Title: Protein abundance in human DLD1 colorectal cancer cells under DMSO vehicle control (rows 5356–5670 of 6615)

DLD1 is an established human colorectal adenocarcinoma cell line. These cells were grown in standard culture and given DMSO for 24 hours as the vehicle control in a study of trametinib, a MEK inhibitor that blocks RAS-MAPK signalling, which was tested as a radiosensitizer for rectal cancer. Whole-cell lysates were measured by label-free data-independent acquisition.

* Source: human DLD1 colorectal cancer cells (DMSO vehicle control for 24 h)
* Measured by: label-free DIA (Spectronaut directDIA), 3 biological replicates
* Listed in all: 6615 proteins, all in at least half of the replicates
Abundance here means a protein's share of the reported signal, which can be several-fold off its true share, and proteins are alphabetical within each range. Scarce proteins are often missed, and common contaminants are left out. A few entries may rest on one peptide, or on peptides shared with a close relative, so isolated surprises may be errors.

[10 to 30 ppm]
ADAT3 [Q96EY9]; AGAP3 [Q96P47]; AGPAT1 [Q99943]; AGPAT3 [Q9NRZ7]; ANGEL2 [Q5VTE6]; ANO10 [Q9NW15]; ARB2A [Q8WUF8]; ARL5B [Q96KC2]; ATN1 [P54259]; BLTP2 [Q14667]; BMP2K [Q9NSY1]; BORCS5 [Q969J3]; BRMS1 [Q9HCU9]; BRMS1L [Q5PSV4]; C8orf48 [Q96LL4]; CALD1 [Q05682]; CDC45 [O75419].
CENPK [Q9BS16]; CLYBL [Q8N0X4]; COX11 [Q9Y6N1]; CTBS [Q01459]; CUL7 [Q14999]; DEF6 [Q9H4E7]; EFCAB14 [O75071]; EFR3A [Q14156]; EIF5A2 [Q9GZV4]; ELL [P55199]; FBXO9 [Q9UK97]; FOXJ3 [Q9UPW0]; GPAM [Q9HCL2]; GPT2 [Q8TD30]; GRB7 [Q14451]; GTPBP8 [Q8N3Z3]; HERC1 [Q15751].
HOXB9 [P17482]; IFRD2 [Q12894]; IL17RA [Q96F46]; INPP5K [Q9BT40]; INTS12 [Q96CB8]; IRF2 [P14316]; ISCA2 [Q86U28]; JAG2 [Q9Y219]; KBTBD6/KBTBD7 [Q86V97]; KDELR2 [P33947]; KDM5C [P41229]; KGD4 [P82909]; LENG9 [A0A087WVD1]; LGALS1 [P09382]; LYRM2 [Q9NU23]; MOCS3 [O95396]; MRFAP1 [Q9Y605].
MROH1 [Q8NDA8]; MRPS11 [P82912]; MRPS18C [Q9Y3D5]; MSRA [Q9UJ68]; NDUFA7 [O95182]; NEMP1 [O14524]; NEO1 [Q92859]; NISCH [Q9Y2I1]; NUDT18 [Q6ZVK8]; OSBPL2 [Q9H1P3]; OSBPL5 [Q9H0X9]; PAFAH2 [Q99487]; PALM2AKAP2 [Q9Y2D5]; PCLAF [Q15004]; PHACTR2 [J3KP75]; PHIP [Q8WWQ0]; PHPT1 [Q9NRX4].
PLEKHO2 [Q8TD55]; PLXNA1 [Q9UIW2]; PMS1 [P54277]; POMK [Q9H5K3]; PPP1R18 [Q6NYC8]; PRDM10 [Q9NQV6]; PTAR1 [Q7Z6K3]; PUSL1 [Q8N0Z8]; REEP3 [Q6NUK4]; RRP36 [Q96EU6]; S100A1 [P23297]; SCOC [Q9UIL1]; SELENOT [P62341]; SERINC5 [Q86VE9]; SESN2 [P58004]; SH2D3A [Q9BRG2]; SHB [Q15464].
SIAE [Q9HAT2]; SLC16A3 [O15427]; SLC33A1 [O00400]; SMPDL3A [Q92484]; SMYD2 [Q9NRG4]; SORBS3 [O60504]; STARD3 [Q14849]; SZRD1 [Q7Z422]; TMED8 [Q6PL24]; TMEM38B [Q9NVV0]; TMEM62 [Q0P6H9]; TRAPPC9 [Q96Q05]; TRPM4 [Q8TD43]; TSC22D2 [O75157]; USP3 [Q9Y6I4]; UTP23 [Q9BRU9]; ZFAND3 [Q9H8U3].
ZNF800 [Q2TB10].

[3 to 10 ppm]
ABCB8 [Q9NUT2]; ABL1 [P00519]; ACD [Q96AP0]; ADGRG6 [Q86SQ4]; ALAS1 [P13196]; AP4B1 [Q9Y6B7]; APTX [Q7Z2E3]; ARHGAP10 [A1A4S6]; ARL14 [Q8N4G2]; ARL5A [Q9Y689]; ARRDC1 [Q8N5I2]; ATG14 [Q6ZNE5]; ATOX1 [O00244]; ATP5MJ [P56378]; B4GAT1 [O43505]; BICD2 [Q8TD16]; BIRC5 [O15392]; BLM [P54132]; BORCS6 [Q96GS4]; BORCS7 [Q96B45]; BRD1 [O95696]; BSPRY [Q5W0U4]; C2CD2 [Q9Y426]; C2orf76 [Q3KRA6]; CAAP1 [Q9H8G2]; CASC3 [O15234]; CAV1 [Q03135]; CCNY [Q8ND76]; CDS2 [O95674]; CENPC [Q03188].
CENPH [Q9H3R5]; CEP55 [Q53EZ4]; CFI [P05156]; CIBAR1 [A1XBS5]; CKAP2L [Q8IYA6]; CLCN3 [P51790]; CLEC16A [Q2KHT3]; CNPY2 [Q9Y2B0]; CROT [Q9UKG9]; CTDSPL2 [Q05D32]; CTSC [P53634]; D2HGDH [Q8N465]; DCC [P43146]; DGUOK [Q16854]; DOHH [Q9BU89]; DTNBP1 [Q96EV8]; EHMT1 [Q9H9B1]; EIF4ENIF1 [Q9NRA8]; ENO3 [P13929]; EP300 [Q09472]; EPHX2 [P34913]; ERVK3-1 [B3KNS4]; ESS2 [Q96DF8]; F8A1 [P23610]; FAH [P16930]; FAM177A1 [Q8N128]; FAM76B [Q5HYJ3]; FAS [P25445]; FBXL20 [Q96IG2]; FCSK [Q8N0W3].
FMN1 [Q68DA7]; FNDC3A [Q9Y2H6]; FOXA1 [P55317]; GDPGP1 [Q6ZNW5]; GMFG [O60234]; GMPR [P36959]; GPX6 [P59796]; GTF2H3 [Q13889]; HABP4 [Q5JVS0]; HAUS8 [Q9BT25]; HDAC8 [A0A3B3IRI9]; HIRA [P54198]; HSD3B7 [Q9H2F3]; ING5 [Q8WYH8]; INO80B [Q9C086]; IPO13 [O94829]; KATNA1 [O75449]; KCTD3 [Q9Y597]; KIAA1671 [Q9BY89]; KIF16B [Q96L93]; KLHL22 [Q53GT1]; KNSTRN [Q9Y448]; LIPE [Q05469]; LPGAT1 [Q92604]; LPIN3 [Q9BQK8]; MARVELD3 [Q96A59]; MAX [P61244]; MCUR1 [Q96AQ8]; MED18 [Q9BUE0]; MED6 [O75586].
MICU2 [Q8IYU8]; MID1IP1 [Q9NPA3]; MIDEAS [Q6PJG2]; MOB3A [Q96BX8]; MPZL2 [O60487]; MRPL57 [Q9BQC6]; MRPS33 [Q9Y291]; MTM1 [Q13496]; MTMR2 [Q13614]; MTMR4 [Q9NYA4]; MYCBP [Q99417]; NCBP2AS2 [Q69YL0]; NEDD8-MDP1 [E9PL57]; NMRK1 [Q9NWW6]; NR2C2AP [Q86WQ0]; NUF2 [Q9BZD4]; ORMDL3 [Q8N138]; OTUD7B [Q6GQQ9]; PBX2 [P40425]; PCIF1 [Q9H4Z3]; PDCD2 [Q16342]; PEX5 [P50542]; PI4KB [Q9UBF8]; PJA1 [Q8NG27]; PKD2 [Q13563]; PLD1 [Q13393]; PLEKHA1 [Q9HB21]; PLEKHA7 [Q6IQ23]; PLEKHG3 [A1L390]; PLPP6 [Q8IY26].
POFUT2 [Q9Y2G5]; POLI [Q9UNA4]; POLR2I [P36954]; POLR2M [P0CAP2]; POMGNT2 [Q8NAT1]; PPP1R11 [O60927]; PRCC [Q92733]; PRKAB2 [O43741]; PRXL2B [A0A0A0MRV4]; PTCHD4 [Q6ZW05]; RAD1 [O60671]; RAD17 [O75943]; RAD51B [O15315]; RAET1L/RAET1G/ULBP2 [Q5VY80]; RALGAPA2 [Q2PPJ7]; RAP1GAP2 [Q684P5]; RASAL2 [Q9UJF2]; RBM45 [Q8IUH3]; RBM4B [Q9BQ04]; RBMS1 [P29558]; RDH8 [K7ELF7]; RETREG2 [Q8NC44]; RHBDD2 [Q6NTF9]; RHOD [O00212]; RILPL1 [Q5EBL4]; RMDN2 [Q96LZ7]; RPE [Q96AT9]; RPS6KB1 [P23443]; RPUSD4 [Q96CM3]; SBSPON [Q8IVN8].
SCD5 [Q86SK9]; SDCBP2 [Q9H190]; SDHAF2 [Q9NX18]; SEMA4B [Q9NPR2]; SETDB1 [Q15047]; SGTB [Q96EQ0]; SLC1A3 [P43003]; SLC25A32 [Q9H2D1]; SLC35A3 [A0A1W2PNF0]; SLC38A1 [Q9H2H9]; SLC7A8 [Q9UHI5]; SLC9A1 [P19634]; SORT1 [Q99523]; SOS2 [Q07890]; STK17B [O94768]; SYT7 [O43581]; TAF5 [Q15542]; TAF8 [Q7Z7C8]; TBC1D20 [Q96BZ9]; TBC1D8B [Q0IIM8]; TDP1 [Q9NUW8]; TEX2 [Q8IWB9]; THNSL2 [Q86YJ6]; TINF2 [Q9BSI4]; TMEM14C [Q9P0S9]; TMEM223 [A0PJW6]; TMEM260 [Q9NX78]; TMEM30B [Q3MIR4]; TMEM41A [Q96HV5]; TMEM41B [Q5BJD5].
TMEM51 [Q9NW97]; TNFAIP8 [O95379]; TNNC1 [P63316]; TOMM7 [Q9P0U1]; TOR1B [O14657]; TP53RK [Q96S44]; TRAF4 [Q9BUZ4]; TRAPPC10 [P48553]; TRIM65 [Q6PJ69]; TSR2 [Q969E8]; TUFT1 [Q9NNX1]; TXNL4B [Q9NX01]; UQCRB [P14927]; USP33 [Q8TEY7]; VANGL1 [Q8TAA9]; VDR [P11473]; WDR37 [Q9Y2I8]; WDR73 [Q6P4I2]; WDR76 [Q9H967]; WDR89 [Q96FK6]; WIZ [O95785]; YBEY [P58557]; YOD1 [Q5VVQ6]; ZBTB11 [O95625]; ZBTB7B [O15156]; ZDHHC3 [Q9NYG2]; ZNF30 [P17039]; ZNF384 [Q8TF68]; ZNF709 [Q8N972]; ZNF787 [Q6DD87].
ZNF845 [Q96IR2]; ZNHIT2 [Q9UHR6].